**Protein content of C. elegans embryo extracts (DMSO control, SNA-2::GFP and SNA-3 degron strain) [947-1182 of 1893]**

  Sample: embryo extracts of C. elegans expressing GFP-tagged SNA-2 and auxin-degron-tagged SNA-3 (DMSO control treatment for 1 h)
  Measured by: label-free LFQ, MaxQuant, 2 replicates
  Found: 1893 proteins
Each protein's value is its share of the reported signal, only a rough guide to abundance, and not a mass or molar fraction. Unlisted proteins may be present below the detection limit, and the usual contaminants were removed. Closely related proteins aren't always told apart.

947. Cystathionine beta-synthase cbs-1 (cbs-1) | 58 ppm
948. 2-oxoisovalerate dehydrogenase subunit beta, mitochondrial (bckd-1b) | 57 ppm
949. DNA damage-binding protein 1 (ddb-1) | 57 ppm
950. Translational repressor ifet-1 (ifet-1) | 57 ppm
951. Histone deacetylase (hda-3) | 57 ppm
952. Uncharacterized protein C44B7.5 (C44B7.5) | 56 ppm
953. Rab8 (rab-8) | 56 ppm
954. GTP-binding protein (raga-1) | 56 ppm
955. Pre-rRNA-processing protein TSR1 homolog (tag-151) | 56 ppm
956. IST1 homolog (istr-1) | 56 ppm
957. RTP1_C1 domain-containing protein (ekl-6) | 55 ppm
958. Large ribosomal subunit protein eL37 (rpl-37.2) | 55 ppm
959. Piwi-like protein ergo-1 (ergo-1) | 55 ppm
960. CRAL-TRIO domain-containing protein T23G5.2 (T23G5.2) | 55 ppm
961. 2-oxoglutarate dehydrogenase, mitochondrial (ogdh-1) | 55 ppm
962. Enhancer of rudimentary homolog 2 (erh-2) | 55 ppm
963. Thioredoxin domain-containing protein (C35B1.5) | 55 ppm
964. Lysine-specific histone demethylase 1 (spr-5) | 55 ppm
965. PSP proline-rich domain-containing protein (sftb-2) | 55 ppm
966. Thioredoxin domain-containing protein (erp-44.1) | 54 ppm
967. WD_REPEATS_REGION domain-containing protein (dyci-1) | 54 ppm
968. Ufm1-specific protease (odr-8) | 54 ppm
969. Putative aldehyde dehydrogenase family 7 member A1 homolog (alh-9) | 54 ppm
970. Fatty acid-binding protein homolog 4 (lbp-4) | 54 ppm
971. Skp1-related protein (skr-14) | 53 ppm
972. Cytotoxic granule-associated RNA binding protein tiar-1 (tiar-1) | 53 ppm
973. Importin N-terminal domain-containing protein (imb-2) | 53 ppm
974. DNA ligase 1 (lig-1) | 53 ppm
975. Disorganized muscle protein 1 (dim-1) | 53 ppm
976. GTP-binding protein cgp-1 (cgp-1) | 53 ppm
977. FERM domain-containing protein (tln-1) | 52 ppm
978. AO66 ankyrin (unc-44) | 52 ppm
979. DNA primase large subunit (pri-2) | 52 ppm
980. V-type proton ATPase 116 kDa subunit a 1 (unc-32) | 52 ppm
981. Ribulose-phosphate 3-epimerase (CELE_F08F8.7) | 52 ppm
982. Thioredoxin-related transmembrane protein 1 (dpy-11) | 51 ppm
983. Structural maintenance of chromosomes protein 4 (smc-4) | 51 ppm
984. THO complex subunit 5 (thoc-5) | 51 ppm
985. Probable replication factor C subunit 5 (F44B9.8) | 51 ppm
986. Probable coatomer subunit zeta (copz-1) | 51 ppm
987. Aldehyde dehydrogenase domain-containing protein (alh-1) | 50 ppm
988. Disks large homolog 1 (dlg-1) | 50 ppm
989. Tubulin beta chain (ben-1) | 50 ppm
990. Chromodomain and Helicase Domain protein (chd-7) | 50 ppm
991. BAG family molecular chaperone regulator 1 (bag-1) | 50 ppm
992. Skp1-related protein (skr-2) | 50 ppm
993. Translation initiation factor eIF2B subunit alpha (ZK1098.4) | 50 ppm
994. RRM domain-containing protein (hrpf-1) | 50 ppm
995. Probable peptidyl-tRNA hydrolase 2 (C24G6.8) | 50 ppm
996. Fructose-bisphosphate aldolase 1 (aldo-1) | 49 ppm
997. ER membrane protein complex subunit 2 (emc-2) | 49 ppm
998. WD_REPEATS_REGION domain-containing protein (CELE_F02E9.10) | 49 ppm
999. Pre-mRNA-splicing factor Syf1/CRNKL1-like C-terminal HAT-repeats domain-containing protein (syf-3) | 49 ppm
1000. HECT domain-containing protein (herc-1) | 49 ppm
1001. Probable exosome complex exonuclease RRP44 (dis-3) | 49 ppm
1002. Pre-mRNA-splicing factor CWC22 homolog (let-858) | 48 ppm
1003. Skp1-related protein (skr-8) | 48 ppm
1004. Golgi-specific brefeldin A-resistance guanine nucleotide exchange factor 1 homolog (gbf-1) | 48 ppm
1005. Guanine nucleotide-binding protein-like 3 homolog (nst-1) | 48 ppm
1006. DFDF domain-containing protein (edc-3) | 48 ppm
1007. Kinesin-like protein (bmk-1) | 48 ppm
1008. Probable ubiquitin carboxyl-terminal hydrolase K02C4.3 (K02C4.3) | 48 ppm
1009. Major sperm protein (vpr-1) | 47 ppm
1010. Uso1_p115_head domain-containing protein (uso-1) | 47 ppm
1011. 63 kDa sperm flagellar membrane protein (CELE_ZC247.1) | 47 ppm
1012. Succinate dehydrogenase [ubiquinone] flavoprotein subunit, mitochondrial (sdha-2) | 47 ppm
1013. Cohesin subunit scc-3 (scc-3) | 47 ppm
1014. Ubiquitin carboxyl-terminal hydrolase (ubh-1) | 47 ppm
1015. ANK_REP_REGION domain-containing protein (CELE_T07C4.3) | 47 ppm
1016. Replication factor C subunit 2 (rfc-2) | 47 ppm
1017. DUF7596 domain-containing protein (C01B10.11) | 47 ppm
1018. Translocon-associated protein subunit alpha (trap-1) | 47 ppm
1019. Replication factor C subunit 3 (rfc-3) | 46 ppm
1020. Protein lilliputian (spat-2) | 46 ppm
1021. U6 snRNA-associated Sm-like protein LSm3 (lsm-3) | 46 ppm
1022. Nucleolar protein 56 (nol-56) | 46 ppm
1023. Long-chain-fatty-acid--CoA ligase (acs-13) | 46 ppm
1024. Charged multivesicular body protein 2a (vps-2) | 46 ppm
1025. Cytosolic Fe-S cluster assembly factor NUBP1 homolog (nubp-1) | 46 ppm
1026. Dual specificity mitogen-activated protein kinase kinase mek-2 (mek-2) | 46 ppm
1027. Probable methylmalonyl-CoA mutase, mitochondrial (mmcm-1) | 46 ppm
1028. NEDD8-activating enzyme E1 regulatory subunit (ula-1) | 46 ppm
1029. Replication factor C subunit 4 (rfc-4) | 45 ppm
1030. Secretory carrier-associated membrane protein (scm-1) | 45 ppm
1031. Probable 3-hydroxyacyl-CoA dehydrogenase B0272.3 (B0272.3) | 45 ppm
1032. Probable cytosolic iron-sulfur protein assembly protein CIAO1 homolog (Y18D10A.9) | 45 ppm
1033. Condensin-2 complex subunit hcp-6 (hcp-6) | 45 ppm
1034. Diphthine--ammonia ligase (dph-6) | 45 ppm
1035. 3'(2'),5'-bisphosphate nucleotidase 1 (bpnt-1) | 45 ppm
1036. Protein-tyrosine-phosphatase (ptpn-22) | 44 ppm
1037. Sec1 family domain-containing protein 1 (sly-1) | 44 ppm
1038. Mitochondrial carrier (mtch-1) | 44 ppm
1039. NADAR domain-containing protein (sna-3) | 44 ppm
1040. Hexokinase (hxk-3) | 44 ppm
1041. RRM domain-containing protein (CELE_H05C05.1) | 44 ppm
1042. UDP-Glucose Glycoprotein glucosylTransferase (uggt-1) | 43 ppm
1043. Endocytosis protein RME-8 (rme-8) | 43 ppm
1044. V-type proton ATPase subunit (vha-16) | 43 ppm
1045. Peptidyl-prolyl cis-trans isomerase E (cyn-13) | 43 ppm
1046. DNA-directed RNA polymerase II subunit RPB7 (rpb-7) | 43 ppm
1047. GPN-loop GTPase 1 (gop-2) | 43 ppm
1048. Elongator complex protein 3 (elpc-3) | 43 ppm
1049. ATPase family protein 2 homolog (cdc-48.3) | 43 ppm
1050. Probable uridine-cytidine kinase (B0001.4) | 43 ppm
1051. Mannose-1-phosphate guanylyltransferase catalytic subunit beta (tag-335) | 43 ppm
1052. TOM1-like protein 2 (tmyb-1) | 43 ppm
1053. Probable isocitrate dehydrogenase [NAD] subunit beta, mitochondrial (idhb-1) | 43 ppm
1054. SWI/SNF Subunit INI1 DNA binding domain-containing protein (snfc-5) | 43 ppm
1055. Ras-related GTP-binding protein C (ragc-1) | 43 ppm
1056. PEST proteolytic signal-containing nuclear protein (CELE_Y69A2AR.28) | 43 ppm
1057. Protein-lysine N-methyltransferase M142.8 (M142.8) | 43 ppm
1058. Probable methylcrotonoyl-CoA carboxylase beta chain, mitochondrial (mccc-2) | 43 ppm
1059. Mitotic chromosome and X-chromosome-associated protein mix-1 (mix-1) | 43 ppm
1060. Ubiquitin carboxyl-terminal hydrolase (ubh-3) | 43 ppm
1061. Endophilin-A homolog (unc-57) | 43 ppm
1062. Putative neurobeachin homolog (sel-2) | 42 ppm
1063. Polysaccharide biosynthesis domain-containing protein (CELE_Y54E5A.5) | 42 ppm
1064. Chaperone ric-8 (ric-8) | 42 ppm
1065. Vacuolar protein sorting-associated protein 29 (vps-29) | 42 ppm
1066. Spectrin beta chain (sma-1) | 42 ppm
1067. Suppressor of aph-1 (sao-1) | 42 ppm
1068. DNA primase small subunit (pri-1) | 42 ppm
1069. Non-specific lipid-transfer protein-like 2 (daf-22) | 42 ppm
1070. Nuclear pore protein (npp-13) | 42 ppm
1071. TBC1 domain family member 15 (tbc-14) | 42 ppm
1072. Serine/threonine-protein phosphatase 4 catalytic subunit 1 (pph-4.1) | 42 ppm
1073. Peptidyl-prolyl cis-trans isomerase (cyn-12) | 42 ppm
1074. Putative dihydrofolate reductase (dhfr-1) | 42 ppm
1075. DyNactin Complex component (dnc-3) | 41 ppm
1076. Dolichyl-diphosphooligosaccharide--protein glycosyltransferase subunit 2 (ostd-1) | 41 ppm
1077. AP-1 complex subunit gamma (apg-1) | 41 ppm
1078. RRM domain-containing protein (CELE_R06C1.4) | 41 ppm
1079. MIP18 family protein F45G2.10 (F45G2.10) | 40 ppm
1080. Cleavage and polyadenylation specificity factor subunit 5 (cfim-1) | 40 ppm
1081. MaoC-like domain-containing protein (maoc-1) | 40 ppm
1082. UBR-type domain-containing protein (ubr-4) | 40 ppm
1083. Tudor domain-containing protein (CELE_K02F6.7) | 40 ppm
1084. Queuosine 5'-phosphate N-glycosylase/hydrolase (C11D2.4) | 40 ppm
1085. T-complex protein 11-like protein 1 (CELE_M05D6.2) | 40 ppm
1086. Uncharacterized protein ZK632.2 (ZK632.2) | 40 ppm
1087. CAP-G condensin subunit (capg-2) | 40 ppm
1088. DNA polymerase alpha subunit B (div-1) | 40 ppm
1089. Vacuolar protein sorting-associated protein 26 (vps-26) | 40 ppm
1090. Ribonuclease T2 protein rnst-2 (rnst-2) | 40 ppm
1091. RSD-2 domain-containing protein (rsd-2) | 39 ppm
1092. Elongator complex protein 2 (elpc-2) | 39 ppm
1093. Putative peroxisomal biogenesis factor 19 (prx-19) | 39 ppm
1094. AP-1 complex subunit mu-1-I (unc-101) | 39 ppm
1095. Autophagy-related protein 18 (atg-18) | 38 ppm
1096. Protein HGH1 homolog (CELE_Y54H5A.2) | 38 ppm
1097. Modifier of cell death (mcd-1) | 38 ppm
1098. C-1-tetrahydrofolate synthase, cytoplasmic (dao-3) | 38 ppm
1099. 2-oxoisovalerate dehydrogenase subunit alpha, mitochondrial (bckd-1A) | 38 ppm
1100. Hypoxia up-regulated protein 1 (CELE_T24H7.2) | 38 ppm
1101. Allophagy receptor allo-1 (allo-1) | 38 ppm
1102. Piwi domain-containing protein (csr-1) | 38 ppm
1103. Myosin-3 (myo-3) | 38 ppm
1104. RNA helicase (ddx-46) | 38 ppm
1105. Protein VAC14 homolog (vacl-14) | 37 ppm
1106. Probable ATP-dependent RNA helicase DDX23 (ddx-23) | 37 ppm
1107. Leucine-rich repeat-containing protein (C56A3.5) | 37 ppm
1108. Ectopic P granules protein 2 (epg-2) | 37 ppm
1109. Dot/Icm T4SS effector (CELE_R05H10.3) | 37 ppm
1110. MO25-like protein 2 (mop-25.2) | 37 ppm
1111. Nidogen (nid-1) | 37 ppm
1112. Isochorismatase domain-containing protein 1 (marb-1) | 37 ppm
1113. RRM domain-containing protein (nono-1) | 37 ppm
1114. Probable H/ACA ribonucleoprotein complex subunit 1-like protein (garr-1) | 37 ppm
1115. Probable very-long-chain enoyl-CoA reductase art-1 (art-1) | 37 ppm
1116. Peptidyl-prolyl cis-trans isomerase 11 (cyn-11) | 37 ppm
1117. Retinoid-inducible serine carboxypeptidase (CELE_Y32F6A.5) | 37 ppm
1118. Orotate phosphoribosyltransferase (R12E2.11) | 37 ppm
1119. Calcium-transporting ATPase (mca-3) | 37 ppm
1120. Phosphatidylinositol-binding clathrin assembly protein unc-11 (unc-11) | 37 ppm
1121. Acetyl-CoA carboxylase (pod-2) | 36 ppm
1122. AD domain-containing protein (CELE_M142.5) | 36 ppm
1123. NudC domain-containing protein 1 (C44E4.5) | 36 ppm
1124. Acetyl-CoA hydrolase (CELE_ZK1320.9) | 36 ppm
1125. Integrator complex subunit 11 (ints-11) | 36 ppm
1126. Actin-interacting protein 1 (unc-78) | 36 ppm
1127. NUP160 middle TPR domain-containing protein (npp-6) | 36 ppm
1128. Methionine synthase reductase (mtrr-1) | 36 ppm
1129. alpha-1,2-Mannosidase (mans-1) | 36 ppm
1130. F-box domain-containing protein (B0393.3) | 36 ppm
1131. DeHydrogenases, Short chain (CELE_Y47G6A.21) | 36 ppm
1132. Helicase ATP-binding domain-containing protein (drh-3) | 35 ppm
1133. Calnexin (cnx-1) | 35 ppm
1134. FAM172 family protein homolog Y75B8A.31 (Y75B8A.31) | 35 ppm
1135. Histone 24 (his-24) | 35 ppm
1136. Calponin-homology (CH) domain-containing protein (cpt-2) | 35 ppm
1137. DNA-directed RNA polymerase RpoA/D/Rpb3-type domain-containing protein (rpb-3) | 35 ppm
1138. Phosphoribosyltransferase domain-containing protein (C47B2.2) | 35 ppm
1139. Chromo domain-containing protein cec-1 (cec-1) | 34 ppm
1140. Probable protein phosphatase 2C T23F11.1 (ppm-2) | 34 ppm
1141. Target of rapamycin homolog (let-363) | 34 ppm
1142. PX domain-containing protein (snx-6) | 34 ppm
1143. Chloride intracellular channel exc-4 (exc-4) | 34 ppm
1144. Chromobox protein homolog hpl-2 (hpl-2) | 34 ppm
1145. SWI/SNF chromatin-remodeling accessory subunit 2 (swsn-2.2) | 34 ppm
1146. Protein unc-112 (unc-112) | 34 ppm
1147. Serpin domain-containing protein (srp-7) | 34 ppm
1148. Tudor domain-containing protein (rsd-6) | 34 ppm
1149. Sorting nexin lst-4 (lst-4) | 34 ppm
1150. RRM domain-containing protein (sup-46) | 34 ppm
1151. Elongator complex protein 1 (elpc-1) | 33 ppm
1152. Protein PAT1 homolog 1 (patr-1) | 33 ppm
1153. PHAF1 protein T01G9.2 (T01G9.2) | 33 ppm
1154. ALG-1 (ain-2) | 33 ppm
1155. Phosphatidylethanolamine-binding protein (CELE_Y69E1A.5) | 33 ppm
1156. Glutaredoxin domain-containing protein (glrx-21) | 33 ppm
1157. Tat-binding homolog 7 (lex-1) | 33 ppm
1158. Tubulin polymerization-promoting protein homolog (tppp-1) | 33 ppm
1159. Transforming acid coiled-coil-containing protein 1 (tac-1) | 33 ppm
1160. Peptidyl-prolyl cis-trans isomerase 4 (cyn-4) | 33 ppm
1161. ATP-dependent RNA helicase A (rha-1) | 33 ppm
1162. Glutathione S-transferase omega (C02D5.4) | 33 ppm
1163. Methylcrotonoyl-CoA carboxylase subunit alpha, mitochondrial (mccc-1) | 33 ppm
1164. Delta(3),Delta(2)-enoyl-CoA isomerase (ech-4) | 33 ppm
1165. Pre-mRNA-processing factor 39 (prp-39) | 32 ppm
1166. AP complex subunit sigma (aps-1) | 32 ppm
1167. CARMIL pleckstrin homology domain-containing protein (crml-1) | 32 ppm
1168. Signal recognition particle 9 kDa protein (ZK512.4) | 32 ppm
1169. Intersectin-1 (itsn-1) | 32 ppm
1170. Pre-mRNA-processing factor 6 (prp-6) | 32 ppm
1171. RRM domain-containing protein (cpf-2) | 32 ppm
1172. C2H2-type domain-containing protein (znf-622) | 32 ppm
1173. Glutaredoxin-related protein 5, mitochondrial (glrx-5) | 32 ppm
1174. Lariat debranching enzyme (dbr-1) | 32 ppm
1175. MSP domain-containing protein (msd-2) | 32 ppm
1176. Heat shock factor-binding protein 1 (hsb-1) | 32 ppm
1177. Probable DNA polymerase delta small subunit (F12F6.7) | 32 ppm
1178. Succinate--CoA ligase [ADP/GDP-forming] subunit alpha, mitochondrial (sucl-1) | 31 ppm
1179. tRNA (guanine-N(7)-)-methyltransferase (metl-1) | 31 ppm
1180. Myosin-11 (nmy-1) | 31 ppm
1181. UMP-CMP kinase 1 (C29F7.3) | 31 ppm
1182. PI31_Prot_N domain-containing protein (CELE_F09E5.7) | 30 ppm